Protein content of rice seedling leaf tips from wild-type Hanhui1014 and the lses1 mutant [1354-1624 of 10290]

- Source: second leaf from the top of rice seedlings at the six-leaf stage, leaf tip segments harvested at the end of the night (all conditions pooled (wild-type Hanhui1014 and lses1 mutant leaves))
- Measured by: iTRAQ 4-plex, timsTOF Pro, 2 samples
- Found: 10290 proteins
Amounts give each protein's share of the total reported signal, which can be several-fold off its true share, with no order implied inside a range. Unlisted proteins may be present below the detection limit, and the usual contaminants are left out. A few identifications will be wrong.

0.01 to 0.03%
A0A0E0FEX6 (Small ribosomal subunit protein uS7c); A0A0E0FFG0 (Fructose-bisphosphate aldolase); A0A0E0FFH4 (leucine--tRNA ligase); A0A0E0FFH5 (leucine--tRNA ligase); A0A0E0FHM7 (Uncharacterized protein); A0A0E0FKC9 (Peptidase A1 domain-containing protein); A0A0E0FLN9 (MPN domain-containing protein); A0A0E0FPJ8 (Uncharacterized protein); A0A0E0FSZ1 (Phosphotransferase); A0A0E0FUI8 (4-(cytidine 5'-diphospho)-2-C-methyl-D-erythritol kinase); A0A0E0FW90 (Subtilisin-like protease); A0A0E0G0K4 (DUF1995 domain-containing protein); A0A0E0G350 (lycopene beta-cyclase); A0A0E0G4U6 (Uncharacterized protein); A0A0E0G6F9 (Uncharacterized protein); A0A0E0G959 (60S ribosomal protein L6); A0A0E0G9P7 (Outer envelope pore protein 37, chloroplastic); A0A0E0G9W1 (Large ribosomal subunit protein eL14 domain-containing protein); A0A0E0GBP6 (Ribosomal protein L11 C-terminal domain-containing protein).
A0A0E0GCM3 (Peptidase S49 domain-containing protein); A0A0E0GCM4 (Peptidase S49 domain-containing protein); A0A0E0GE99 (Proliferating cell nuclear antigen); A0A0E0GEI9 (Maf-like protein); A0A0E0GFI5 (Probable quinone oxidoreductase); A0A0E0GFY7 (Heat shock 70 kDa protein, mitochondrial); A0A0E0GG46 (Large ribosomal subunit protein uL5c); A0A0E0GH50 (1 2-dihydroxy-3-keto-5-methylthiopentene dioxygenase); A0A0E0GKG4 (Tropinone reductase I); A0A0E0GME8 (Divinyl chlorophyllide a 8-vinyl-reductase, chloroplastic); A0A0E0GNF8 (Bifunctional inhibitor/plant lipid transfer protein/seed storage helical domain-containing protein); A0A0E0GVF2 (Mitochondrial Rho GTPase); A0A0E0GVP0 (Uncharacterized protein); A0A0E0GWL1 (Elongation factor Tu); A0A0E0GWW9 (Outer envelope pore protein 24, chloroplastic); A0A0E0GX18 (Arginase 1, mitochondrial); A0A0E0GXN6 (Large ribosomal subunit protein eL14 domain-containing protein); A0A0E0H3I3 (Salutaridine reductase); A0A0E0H3M3 (Elongation factor G chloroplastic).
A0A0E0H5F4 (Ribosomal protein L11 C-terminal domain-containing protein); A0A0E0H7S6 (Phosphomannomutase); A0A0E0H7T0 (DNA mismatch repair protein MSH3); A0A0E0H7T1 (DNA mismatch repair protein MSH3); A0A0E0H911 (Uncharacterized protein); A0A0E0HC71 (ADP/ATP translocase); A0A0E0HD45 (RanBD1 domain-containing protein); A0A0E0HKI5 (3-phosphoshikimate 1-carboxyvinyltransferase); A0A0E0HKL0 (phosphopyruvate hydratase); A0A0E0HQB3 (Phosphoglycerate kinase); A0A0E0HQG8 (Uncharacterized protein); A0A0E0HS68 (Aspartate aminotransferase); A0A0E0HT51 (Serine-threonine kinase receptor-associated protein); A0A0E0HYR4 (Uncharacterized protein); A0A0E0HZL1 (Uncharacterized protein); A0A0E0I0Q4 (Carboxypeptidase); A0A0E0I2P6 (Importin N-terminal domain-containing protein); A0A0E0I2S5 (Succinate--CoA ligase); A0A0E0I4W1 (NADH dehydrogenase [ubiquinone] flavoprotein 1 mitochondrial).
A0A0E0I6K4 (Beta-carotene isomerase D27-like C-terminal domain-containing protein); A0A0E0I7I8 (CTLH domain-containing protein); A0A0E0ICU7 (Cysteine synthase); A0A0E0IET9 (PGR5-like protein 1A, chloroplastic); A0A0E0IF07 (NTF2 domain-containing protein); A0A0E0IHX9 (cysteine desulfurase); A0A0E0IHY0 (cysteine desulfurase); A0A0E0IJH9 (AB hydrolase-1 domain-containing protein); A0A0E0IL24 (isoamylase); A0A0E0IMZ6 (Uncharacterized protein); A0A0E0INR8 (Uncharacterized protein); A0A0E0INR9 (Uncharacterized protein); A0A0E0IRI6 (NAD(P)H-hydrate epimerase); A0A0E0IRI7 (pyridoxal 5'-phosphate synthase); A0A0E0IUP1 (NADPH-protochlorophyllide oxidoreductase); A0A0E0IUW5 (Cytochrome b5 heme-binding domain-containing protein); A0A0E0IWK3 (Nucleoside diphosphate kinase); A0A0E0IYZ9 (Small ribosomal subunit protein uS7c); A0A0E0J4V1 (Uncharacterized protein).
A0A0E0J5L4 (Ribulose bisphosphate carboxylase/oxygenase activase, chloroplastic); A0A0E0J5U6 (Ferritin); A0A0E0J7E7 (Dirigent protein); A0A0E0JBZ8 (Peptidase M20 dimerisation domain-containing protein); A0A0E0JC83 (Sulfurtransferase); A0A0E0JCG7 (MPBQ/MBSQ family SAM-binding methyltransferase profile domain-containing protein); A0A0E0JCS2 (Haloacid dehalogenase-like hydrolase domain-containing protein); A6N150 (Ribonuclease 3); ARD2 (Acireductone dioxygenase 2) [Q10RE5]; B0103C08-B0602B01.15 (B0103C08-B0602B01.15 protein) [Q01H88]; B0616E02-H0507E05.7 (Arginase 1, mitochondrial) [B8AU84]; B1642C07.56 (Os01g0367100 protein) [Q5JJM6]; CAS (Cysteine synthase) [Q5UJF9]; DVR (Divinyl chlorophyllide a 8-vinyl-reductase, chloroplastic) [D5L1S4]; EPSPs (3-phosphoshikimate 1-carboxyvinyltransferase) [Q93VK6]; Fer1 (Ferritin) [Q8LK80]; Fer2 (Ferritin) [Q8L5K0]; GLB (Nitrogen regulatory protein P-II homolog) [Q6AUR2]; H0124B04.17 (H0124B04.17 protein) [Q259F9].
H0806H05.11 (Cysteine synthase) [I7HIN6]; HXK6 (Hexokinase-6) [Q8LQ68]; ISA3 (Isoamylase 3, chloroplastic) [B9G434]; ISPE (4-diphosphocytidyl-2-C-methyl-D-erythritol kinase, chloroplastic) [Q8S2G0]; K0155C03.28 (Indole-3-glycerol phosphate synthase-like) [C8TFG9]; LOC_Os03g12810 (Maf family protein putative expressed) [Q10PL9]; LOC_Os03g16220 (Tropinone reductase putative expressed) [Q10NH5]; LOC_Os03g63410 (Elongation factor Tu) [Q851Y8]; LOC_Os04g58580.1 (Phosphomannomutase) [A0A0B4U0M1]; LOC_Os11g39670 (Os11g0610900 protein) [Q2R1C1]; LOC_Os12g08760 (Carboxyvinyl-carboxyphosphonate phosphorylmutase putative expressed) [Q2QWN6]; LOC_Os12g43520 (CbbY protein putative expressed) [Q2QLS0]; LTPL1 (Non-specific lipid transfer protein-like 1) [Q6ASY2]; MSBP1 (Membrane steroid-binding protein 1) [Q9FVZ7]; ndhK (NAD(P)H-quinone oxidoreductase subunit K chloroplastic) [A0A0N9E0S0]; NTF2 (Nuclear transport factor 2) [Q9XJ54]; O48599 (Aspartate aminotransferase); OEP24 (Outer envelope pore protein 24, chloroplastic) [Q75IQ4]; OJ1562_B11.122 (Os07g0575100 protein) [Q6ZL37].
OJ1754_E06.25 (Heat shock cognate 70 kDa protein 2 putative expressed) [Q84TA1]; OJ1781E12.4 (Maf-like protein) [Q8GS82]; Os01g0118000 (Fructose-bisphosphate aldolase) [Q94JJ0]; Os01g0196600 (Os01g0196600 protein) [Q7F5L2]; Os01g0377700 (NPL4-like protein) [Q9AS33]; Os01g0559600 (Os01g0559600 protein) [Q7F1B4]; Os01g0615300 (Os01g0615300 protein) [Q9FTG9]; Os01g0952600 (Os01g0952600 protein) [Q5JKZ9]; Os02g0123500 (Os02g0123500 protein) [Q0E4D9]; Os02g0169300 (Phosphoglycerate kinase) [Q6H6C7]; Os02g0273100 (Os02g0273100 protein) [Q0E243]; Os02g0469600 (Os02g0469600 protein) [Q6K7A3]; Os02g0591700 (60S ribosomal protein L6) [Q6YY64]; Os02g0699600 (Os02g0699600 protein) [Q6Z8E0]; Os02g0728100 (Os02g0728100 protein) [Q6Z329]; Os02g0805200 (Proliferating cell nuclear antigen) [P17070]; Os03g0109700 (Expressed protein) [Q10SV7]; Os03g0279950 (Os03g0279950 protein) [B9F7D0]; Os03g0284600 (Os03g0284600 protein) [Q10N28].
Os03g0297400 (Malonyl CoA-acyl carrier protein transacylase containing protein expressed) [Q10MS3]; Os03g0337600 (Uroporphyrinogen decarboxylase 2, chloroplastic) [Q10LR9]; Os03g0776000 (Glucose-6-phosphate isomerase, cytosolic A) [P42862]; Os04g0165700 (Cysteine synthase) [Q7XS58]; Os04g0515300 (OSJNBb0070J16.13 protein) [Q7X752]; Os04g0560500 (Os04g0560500 protein) [A0A0P0WDT4]; Os04g0598200 (OSJNba0093F12.16 protein) [Q0JAI2]; Os05g0302700 (Os05g0302700 protein) [Q0DJC0]; Os06g0133900 (3-phosphoshikimate 1-carboxyvinyltransferase) [Q5VNW0]; Os06g0136600 (Os06g0136600 protein) [Q5VNT9]; Os06g0256500 (Glucose-6-phosphate isomerase) [Q0DD43]; Os06g0476200 (Os06g0476200 protein) [Q69TT2]; Os06g0548000 (Aspartate aminotransferase) [Q0DBN4]; Os06g0623300 (Os06g0623300 protein) [Q69U05]; Os06g0662000 (Os06g0662000 protein) [Q651T8]; Os07g0147900 (Ferredoxin--NADP reductase, embryo isozyme, chloroplastic) [O23877]; Os07g0246300 (Os07g0246300 protein) [Q6ZLM6]; Os07g0420700 (Os07g0420700 protein) [A0A0P0X5N3]; Os07g0575100 (Os07g0575100 protein) [Q0D582].
Os07g0577700 (Succinate--CoA ligase [ADP-forming] subunit alpha, mitochondrial) [Q6ZL94]; Os08g0114100 (Os08g0114100 protein) [Q6YXS1]; Os09g0537700 (Os09g0537700 protein) [Q69JX7]; Os10g0101200 (Os10g0101200 protein) [Q10A76]; Os10g0377800 (Os10g0377800 protein) [A0A0P0XTG9]; Os10g0509200 (Os10g0509200 protein) [A0A0N7KS21]; Os10g0563700 (Nucleoside diphosphate kinase) [Q7XC37]; Os11g0482000 (40S ribosomal protein S5 putative expressed) [Q2R4A1]; Os12g0189300 (Os12g0189300 protein) [Q0IPL3]; Os12g0608600 (Sulfurtransferase) [Q0IM09]; Os12g0615400 (2-methyl-6-phytyl-1,4-hydroquinone methyltransferase 2, chloroplastic) [Q2QM69]; OSE4 (Nucleotide pyrophosphatase) [Q42974]; OSIGBa0140J09.10 (OSIGBa0140J09.10 protein) [Q01I11]; OsI_00008 (Small ribosomal subunit protein uS7c) [A2WJL4]; OsI_00164 (leucine--tRNA ligase) [B8ACZ3]; OsI_00764 (Uncharacterized protein) [B8ADR2]; OsI_01672 (Peroxidase) [B8A753]; OsI_01999 (Sucrose-phosphatase) [B8A8A4]; OsI_02003 (MPN domain-containing protein) [A2WQ74].
OsI_02429 (Legumain prodomain domain-containing protein) [B8AA91]; OsI_03691 (Phosphotransferase) [A2WUX9]; OsI_04105 (4-(cytidine 5'-diphospho)-2-C-methyl-D-erythritol kinase) [A2WW27]; OsI_05122 (Photosystem II reaction center Psb28 protein) [A2WYW0]; OsI_05707 (DUF1995 domain-containing protein) [B8AH08]; OsI_06015 (Phosphoglycerate kinase) [B8AIH2]; OsI_06716 (Uncharacterized protein) [B8AFD4]; OsI_07870 (60S ribosomal protein L6) [A2X6N1]; OsI_08014 (Uncharacterized protein) [A2X724]; OsI_08121 (Large ribosomal subunit protein eL14 domain-containing protein) [A2X7C9]; OsI_08378 (Tripeptidyl-peptidase 2) [B8AGD0]; OsI_08582 (60S ribosomal protein L12) [A2X8M1]; OsI_08780 (Peptidase S49 domain-containing protein) [A2X967]; OsI_09344 (Proliferating cell nuclear antigen) [A2XAR1]; OsI_09616 (Probable quinone oxidoreductase) [B8AL04]; OsI_09713 (Uncharacterized protein) [A2XBQ0]; OsI_09799 (Large ribosomal subunit protein uL5c) [A2XBY3]; OsI_10122 (1 2-dihydroxy-3-keto-5-methylthiopentene dioxygenase) [B8ANV9]; OsI_10622 (Maf-like protein DDB_G0281937) [B8AJL7].
OsI_10905 (Tropinone reductase, putative, expressed) [A2XEZ0]; OsI_11159 (Malonyl-CoA:ACP transacylase (MAT) domain-containing protein) [B8AM10]; OsI_14016 (Mitochondrial Rho GTPase) [A2XN85]; OsI_14349 (Elongation factor Tu) [A2XP46]; OsI_16636 (Large ribosomal subunit protein eL14 domain-containing protein) [B8AS12]; OsI_16800 (Elongation factor G chloroplastic) [A2XVY3]; OsI_17237 (60S ribosomal protein L12) [A2XX38]; OsI_18340 (Nitrogen regulatory protein P-II homolog) [A2Y033]; OsI_19373 (ADP/ATP translocase) [A2Y2Y3]; OsI_19570 (RanBD1 domain-containing protein) [B8AX15]; OsI_20809 (Uncharacterized protein) [B8AW69]; OsI_21538 (phosphopyruvate hydratase) [B8B2A2]; OsI_23308 (Aspartate aminotransferase) [B8B3J3]; OsI_23747 (NAD-dependent epimerase/dehydratase domain-containing protein) [A2YF60]; OsI_24004 (V-type proton ATPase catalytic subunit A) [B8B107]; OsI_24896 (Ferredoxin--NADP reductase chloroplastic) [A2YI62]; OsI_25509 (Uncharacterized protein) [A2YJV9]; OsI_25989 (Carboxypeptidase) [A2YL94]; OsI_26815 (Uncharacterized protein) [A2YNK2].
OsI_27090 (NADH dehydrogenase [ubiquinone] flavoprotein 1 mitochondrial) [A2YP98]; OsI_27588 (Beta-carotene isomerase D27-like C-terminal domain-containing protein) [A2YQM2]; OsI_27917 (CTLH domain-containing protein) [A2YRH5]; OsI_28465 (Uncharacterized protein) [B8B8R8]; OsI_29970 (Uncharacterized protein) [B8B8V8]; OsI_30022 (NTF2 domain-containing protein) [A2YXF8]; OsI_31356 (AB hydrolase-1 domain-containing protein) [A2Z179]; OsI_32190 (Uncharacterized protein) [A2Z3I6]; OsI_33318 (NAD(P)H-hydrate epimerase) [A2Z6N7]; OsI_34222 (Cytochrome b5 heme-binding domain-containing protein) [A2Z932]; OsI_34670 (Nucleoside diphosphate kinase) [A2ZAA7]; OsI_34807 (Ferritin) [B8BIN0]; OsI_36106 (Small ribosomal subunit protein uS7c) [A2ZE95]; OsI_37096 (Ribulose bisphosphate carboxylase/oxygenase activase, chloroplastic) [B8BIM0]; OsI_37168 (Ferritin) [A2ZHA2]; OsI_37651 (Dirigent protein) [A2ZIK4]; OsI_38984 (Ureidoglycolate hydrolase) [B8BMU1]; OsI_39115 (MPBQ/MBSQ family SAM-binding methyltransferase profile domain-containing protein) [A2ZMQ9]; OSJNBa0028F23.7 (Mitochondrial Rho GTPase) [Q6ATR5].
OSJNBa0071M09.9 (Tropinone reductase, putative, expressed) [Q84Q70]; OSJNBb0031B09.22 (Os02g0190600 protein) [Q6YUU2]; OsJ_00159 (Fructose-bisphosphate aldolase) [B9EZ83]; OsJ_00171 (leucine--tRNA ligase) [B9EZ91]; OsJ_01845 (MPN domain-containing protein) [B9EWV4]; OsJ_02232 (Legumain prodomain domain-containing protein) [B9EXK0]; OsJ_05234 (DUF1995 domain-containing protein) [A3A2R7]; OsJ_05521 (Sulfurtransferase) [B9F382]; OsJ_06215 (Putative branched-chain amino acid aminotransferase) [Q6K7U8]; OsJ_08238 (Peptidase S49 domain-containing protein) [A3AAZ1]; OsJ_10016 (Maf-like protein DDB_G0281937) [B9F6L8]; OsJ_11083 (Bifunctional inhibitor/plant lipid transfer protein/seed storage helical domain-containing protein) [B9F8R5]; OsJ_13062 (Mitochondrial Rho GTPase) [A3ANX5]; OsJ_13780 (Cysteine synthase) [A3AQX8]; OsJ_20044 (phosphopyruvate hydratase) [B9FRD6]; OsJ_21631 (Aspartate aminotransferase) [Q5Z7I8]; OsJ_25349 (NADH dehydrogenase [ubiquinone] flavoprotein 1 mitochondrial) [A3BMS9]; OsJ_26862 (indole-3-glycerol-phosphate synthase) [B9G099]; OsJ_26871 (serine--tRNA ligase) [B9G0A4].
OsJ_30452 (Uncharacterized protein) [B9G588]; OsJ_31311 (NAD(P)H-hydrate epimerase) [Q8S7J1]; OsJ_35468 (Uncharacterized protein) [A3CFL9]; OsJ_36817 (Sulfurtransferase) [A3CJA6]; OsMCP (Moco containing protein) [Q8LP96]; OsRPL14 (Os02g0622300 protein) [Q6K1Q6]; P0009G03.18-1 (Os01g0151200 protein) [Q5ZEK1]; P0402A09.2 (Os01g0100700 protein) [Q93VC6]; P0503D09.102 (NADH dehydrogenase [ubiquinone] flavoprotein 1 mitochondrial) [Q8H2T7]; PMM (Phosphomannomutase) [Q259G4]; PORB (Protochlorophyllide reductase B, chloroplastic) [Q8W3D9]; PSB28 (Photosystem II reaction center PSB28 protein, chloroplastic) [Q0JG75]; psbH (Photosystem II reaction center protein H) [J7EZD7]; Q7M1Y7 (Photosystem II oxygen-evolving complex protein 2); Q8RYA7 (Drought-induced S-like ribonuclease); Q940D3 (RNase S-like protein); Q9SSZ4 (Asparaginyl endopeptidase); RCA (Ribulose bisphosphate carboxylase/oxygenase activase, chloroplastic) [P93431]; RCS3 (Cysteine synthase) [Q9XEA8].
RPL5 (Large ribosomal subunit protein uL5c) [Q9ZST0]; TPR2 (Protein TOPLESS-RELATED PROTEIN 2) [Q0J7U6]; tufM (Elongation factor Tu) [Q8W2C4]; U5KNJ7 (Glucose-6-phosphate isomerase); UAH (Ureidoglycolate hydrolase) [Q2QMN7].